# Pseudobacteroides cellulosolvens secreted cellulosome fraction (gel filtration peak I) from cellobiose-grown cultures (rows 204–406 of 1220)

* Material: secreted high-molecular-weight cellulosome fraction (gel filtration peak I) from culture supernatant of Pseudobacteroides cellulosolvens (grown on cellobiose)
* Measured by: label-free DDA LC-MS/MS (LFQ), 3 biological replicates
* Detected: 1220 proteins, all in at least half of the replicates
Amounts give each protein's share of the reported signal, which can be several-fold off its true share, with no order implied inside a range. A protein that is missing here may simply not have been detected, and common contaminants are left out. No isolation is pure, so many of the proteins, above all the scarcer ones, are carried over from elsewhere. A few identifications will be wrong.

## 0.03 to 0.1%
* Adenylate kinase (adk)
* N-acetyl-gamma-glutamyl-phosphate reductase (argC)
* Acetylornithine aminotransferase (argD)
* Argininosuccinate synthase (argG)
* 3-phosphoshikimate 1-carboxyvinyltransferase (aroA)
* 3-methyl-2-oxobutanoate dehydrogenase (Ferredoxin) (Bccel_0126)
* 2-oxoglutarate synthase (Bccel_0127)
* Copper amine oxidase-like domain-containing protein (Bccel_0393)
* Pyruvate carboxylase (Bccel_0410)
* Dockerin domain-containing protein (Bccel_0437)
* Peptidylprolyl isomerase (Bccel_0472)
* Phospho-2-dehydro-3-deoxyheptonate aldolase (Bccel_0484)
* Dockerin domain-containing protein (Bccel_0496)
* Anti-sigma-W factor RsiW (Bccel_0499)
* Gingipain R (Bccel_0513)
* Cellulase (Bccel_0520)
* Copper amine oxidase-like domain-containing protein (Bccel_0528)
* Phosphoglucomutase/phosphomannomutase alpha/beta/alpha domain I (Bccel_0547)
* Dockerin domain-containing protein (Bccel_0571)
* S-layer domain-containing protein (Bccel_0652)
* Pyruvate carboxyltransferase (Bccel_0884)
* Copper amine oxidase-like domain-containing protein (Bccel_0915)
* Leucine rich repeat 5 (Bccel_0923)
* Putative PAS/PAC sensor protein (Bccel_0981)
* Uncharacterized protein (Bccel_0983)
* Cellulosome anchoring protein cohesin region (Bccel_1026)
* Dockerin domain-containing protein (Bccel_1192)
* Lipoprotein (Bccel_1193)
* Spore coat protein CotH (Bccel_1227)
* Spore coat protein CotH (Bccel_1242)
* Regulator of chromosome condensation RCC1 (Bccel_1365)
* APHP domain protein (Bccel_1466)
* PKD domain containing protein (Bccel_1467)
* Fibronectin type III domain protein (Bccel_1468)
* Propionyl-CoA carboxylase (Bccel_1477)
* Methionine synthase (Bccel_1504)
* Peptidylprolyl isomerase (Bccel_1510)
* IMP dehydrogenase (Bccel_1565)
* RHS repeat-associated core domain containing protein-containing protein (Bccel_1765)
* PDZ/DHR/GLGF domain protein (Bccel_1790)
* PDZ/DHR/GLGF domain protein (Bccel_1814)
* Copper amine oxidase-like domain-containing protein (Bccel_1881)
* Peptidase S9 prolyl oligopeptidase catalytic domain-containing protein (Bccel_1904)
* Dockerin domain-containing protein (Bccel_1951)
* O-acetylhomoserine/O-acetylserine sulfhydrylase (Bccel_2019)
* Sialate O-acetylesterase (Bccel_2113)
* Copper amine oxidase-like domain-containing protein (Bccel_2116)
* Ferredoxin (Bccel_2282)
* Copper amine oxidase-like domain-containing protein (Bccel_2330)
* Penicillin-binding protein 2 (Bccel_2352)
* Beta-lactamase domain protein (Bccel_2402)
* Ribonucleoside-diphosphate reductase, adenosylcobalamin-dependent (Bccel_2490)
* Mannan endo-1,4-beta-mannosidase, Cellulase (Bccel_2492)
* Transketolase (Bccel_2654)
* Beta propeller domain-containing protein (Bccel_2680)
* Dockerin domain-containing protein (Bccel_2724)
* Cellulose 1,4-beta-cellobiosidase (Bccel_2735)
* Phospho-2-dehydro-3-deoxyheptonate aldolase (Bccel_2747)
* S-layer domain-containing protein (Bccel_2819)
* Nuclease SbcCD subunit C (Bccel_2999)
* S-layer domain-containing protein (Bccel_3047)
* Beta-xylanase (Bccel_3064)
* Nitrite and sulfite reductase 4Fe-4S region (Bccel_3315)
* Aspartyl-tRNA synthetase (Bccel_3378)
* Cellulosome anchoring protein cohesin region (Bccel_3452)
* Uncharacterized protein (Bccel_3473)
* Uncharacterized protein (Bccel_3474)
* Aspartokinase (Bccel_3514)
* Cell wall hydrolase/autolysin (Bccel_3529)
* Cellulose 1,4-beta-cellobiosidase (Bccel_3613)
* Glucanase (Bccel_3615)
* Uncharacterized protein (Bccel_3801)
* Peptidyl-prolyl cis-trans isomerase (Bccel_3877)
* Pyruvate kinase (Bccel_3878)
* ATPase associated with various cellular activities AAA_3 (Bccel_3955)
* Extracellular repeat protein, HAF family (Bccel_3972)
* Glycoside hydrolase family 3 domain protein (Bccel_4009)
* Dockerin domain-containing protein (Bccel_4055)
* Glutamate synthase (NADPH), homotetrameric (Bccel_4119)
* Carbamoyl-phosphate synthase (glutamine-hydrolyzing) (Bccel_4170)
* Tryptophanase (Bccel_4172)
* Acetolactate synthase (Bccel_4414)
* Carboxylic ester hydrolase (Bccel_4486)
* Formate acetyltransferase (Bccel_4489)
* Copper amine oxidase-like domain-containing protein (Bccel_4519)
* Copper amine oxidase-like domain-containing protein (Bccel_4539)
* Uncharacterized protein (Bccel_4546)
* Beta-lactamase (Bccel_4583)
* Phosphoserine aminotransferase (Bccel_4594)
* Rubrerythrin (Bccel_4633)
* S-layer domain-containing protein (Bccel_4707)
* Peptidase (Bccel_4722)
* Carboxylic ester hydrolase (Bccel_4896)
* Proteinase inhibitor I42, chagasin (Bccel_4897)
* DNA polymerase III subunit beta (Bccel_5018)
* S-layer domain-containing protein (Bccel_5076)
* Uncharacterized protein (Bccel_5157)
* Dockerin domain-containing protein (Bccel_5171)
* Hydrogenase, Fe-only (Bccel_5215)
* Alcohol dehydrogenase (NADP(+)) (Bccel_5327)
* Leucine rich repeat 5 (Bccel_5397)
* Dockerin domain-containing protein (Bccel_5509)
* Glycoside hydrolase family 43 (Bccel_5617)
* Dockerin domain-containing protein (Bccel_5621)
* Uncharacterized protein (Bccel_5683)
* APHP domain protein (Bccel_5700)
* Gp5/Type VI secretion system Vgr protein OB-fold domain-containing protein (Bccel_5734)
* RHS repeat-associated core domain containing protein-containing protein (Bccel_5750)
* Uncharacterized protein (Bccel_5797)
* Uncharacterized protein (Bccel_5861)
* Extracellular solute-binding protein family 1 (Bccel_5882)
* LL-diaminopimelate aminotransferase (dapL)
* Cell division protein FtsZ (ftsZ)
* Aspartyl/glutamyl-tRNA(Asn/Gln) amidotransferase subunit B (gatB)
* Glutamine--tRNA ligase (glnS)
* GMP synthase [glutamine-hydrolyzing] (guaA)
* DNA gyrase subunit B (gyrB)
* 1-(5-phosphoribosyl)-5-[(5-phosphoribosylamino)methylideneamino] imidazole-4-carboxamide isomerase (hisA)
* Dihydroxy-acid dehydratase (ilvD)
* Cysteine desulfurase IscS (iscS)
* Diaminopimelate decarboxylase (lysA)
* Glucose-6-phosphate isomerase (pgi)
* Phosphoglycerate kinase (pgk)
* Phenylalanine--tRNA ligase alpha subunit (pheS)
* Polyribonucleotide nucleotidyltransferase (pnp)
* Adenylosuccinate synthetase (purA)
* Phosphoribosylaminoimidazole-succinocarboxamide synthase (purC)
* Bifunctional purine biosynthesis protein PurH (purH)
* 50S ribosomal protein L5 (rplE)
* 50S ribosomal protein L13 (rplM)
* 50S ribosomal protein L18 (rplR)
* 50S ribosomal protein L19 (rplS)
* 50S ribosomal protein L22 (rplV)
* 50S ribosomal protein L31 (rpmE)
* 50S ribosomal protein L32 (rpmF)
* DNA-directed RNA polymerase subunit alpha (rpoA)
* 30S ribosomal protein S7 (rpsG)
* 30S ribosomal protein S10 (rpsJ)
* 30S ribosomal protein S17 (rpsQ)
* 30S ribosomal protein S18 (rpsR)
* 30S ribosomal protein S21 (rpsU)
* Phosphomethylpyrimidine synthase (thiC)

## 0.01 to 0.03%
* Aspartate-semialdehyde dehydrogenase (asd)
* Asparagine--tRNA ligase (asnS)
* Sulfatase (Bccel_0282)
* Copper amine oxidase-like domain-containing protein (Bccel_0554)
* (FeFe)-hydrogenase maturation HydG, radical SAM (Bccel_0658)
* (FeFe)-hydrogenase H-cluster maturation GTPase HydF (Bccel_0661)
* SpoIID/LytB domain protein (Bccel_0699)
* Glucokinase (Bccel_1202)
* Indolepyruvate ferredoxin oxidoreductase (Bccel_1334)
* Phenylacetate-coenzyme A ligase (Bccel_1338)
* Tellurite resistance TerB (Bccel_1424)
* FeS cluster assembly scaffold protein NifU (Bccel_1513)
* Cys/Met metabolism pyridoxal-phosphate-dependent protein (Bccel_1708)
* Cys/Met metabolism pyridoxal-phosphate-dependent protein (Bccel_1709)
* Glycoside hydrolase, family 44 (Bccel_1750)
* Leucine rich repeat 5 (Bccel_1820)
* Saccharopine dehydrogenase (Bccel_1946)
* Aminotransferase (Bccel_2262)
* Cellulosome anchoring protein cohesin region (Bccel_2276)
* Dockerin domain-containing protein (Bccel_2300)
* Carboxyl-terminal protease (Bccel_2450)
* Glucokinase, ROK family (Bccel_2501)
* Peptidase M23 (Bccel_2618)
* Glycerol-3-phosphate-transporting ATPase (Bccel_2622)
* Cellulose 1,4-beta-cellobiosidase (Bccel_2732)
* ATPase AAA-2 domain protein (Bccel_2742)
* (R)-citramalate synthase (Bccel_2805)
* Sulfate adenylyltransferase subunit 1 (Bccel_3316)
* Sulfate adenylyltransferase (Bccel_3317)
* Signal peptidase I (Bccel_3377)
* Fibronectin-binding A domain protein (Bccel_3395)
* Serine/threonine protein kinase with PASTA sensor(S) (Bccel_3403)
* Barwin-related endoglucanase (Bccel_3434)
* Aldehyde ferredoxin oxidoreductase (Bccel_3690)
* Amidophosphoribosyltransferase (Bccel_4171)
* Radical SAM domain protein (Bccel_4208)
* DUF4340 domain-containing protein (Bccel_4419)
* Sulfate-transporting ATPase (Bccel_4422)
* Dockerin domain-containing protein (Bccel_4973)
* Sialate O-acetylesterase (Bccel_5100)
* Copper amine oxidase-like domain-containing protein (Bccel_5208)
* Cellulase (Bccel_5508)
* Cellulose 1,4-beta-cellobiosidase (Bccel_5587)
* UTP--glucose-1-phosphate uridylyltransferase (Bccel_5604)
* Stress protein (Bccel_5709)
* DEAD/DEAH box helicase domain protein (Bccel_5720)
* Carbamoyl-phosphate synthase large chain (carB)
* Trans-2-enoyl-CoA reductase (fabV)
* Glutamyl-tRNA(Gln) amidotransferase subunit A (gatA)
* DNA gyrase subunit A (gyrA)
* Leucine--tRNA ligase (leuS)
* Gamma-glutamyl phosphate reductase (proA)
* Proline--tRNA ligase (proS)
* CTP synthase (pyrG)
* 50S ribosomal protein L11 (rplK)
* 50S ribosomal protein L17 (rplQ)
* 50S ribosomal protein L23 (rplW)
* 30S ribosomal protein S5 (rpsE)
* Serine--tRNA ligase (serS)
* Tryptophan synthase beta chain (trpB)
* Valine--tRNA ligase (valS)